Title: TIMM8A – Mitochondrial import inner membrane translocase subunit in Sus scrofa [F1S1L1]

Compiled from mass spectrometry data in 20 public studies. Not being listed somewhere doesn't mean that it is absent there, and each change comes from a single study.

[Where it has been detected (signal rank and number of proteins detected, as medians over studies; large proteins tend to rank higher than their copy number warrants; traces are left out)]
• liver | #600 of 5600 (1 study)
• heart | #470 of 2400 (1 study)
• heart left ventricle | #480 of 2400 (2 studies, 370 to 600)
• skeletal muscle | #290 of 780 (1 study)
• left atrium | #900 of 5200 (1 study)
• pancreas | #1000 of 6500 (2 studies, 780 to 1300)
• left ventricle | #940 of 5000 (1 study)
• right ventricle | #950 of 5000 (1 study)
• skeletal muscle | #760 of 3000 (1 study)
• right atrium | #1000 of 5200 (1 study)
• longissimus dorsi muscle | #1300 of 5100 (1 study)
• cerebral cortex | #1300 of 4600 (1 study)
• heart | #750 of 1400 (1 study)
• fermented sausage (Sus scrofa with Lactococcus lactis) | #920 of 1900 (1 study)
• lung | #1200 of 2800 (2 studies, 640 to 1700)
• glomerulus | #940 of 1400 (1 study)
• granulosa cells | #1800 of 4300 (1 study)
• caudate nucleus | #2200 of 5100 (1 study)
• anterior pituitary cells | #2700 of 6400 (1 study)
• pancreatic ductal organoids | #3200 of 8300 (1 study)

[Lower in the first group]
• skeletal muscle (tibialis cranialis) of 3.5-month-old pigs | Duchenne muscular dystrophy model (DMD exon 52 deletion) vs wild type | 1.8-fold (n=3)

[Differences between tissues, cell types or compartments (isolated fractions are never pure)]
• gastrointestinal mucus of adult pig | jejunum vs proximal colon | 1.6-fold higher (n=3)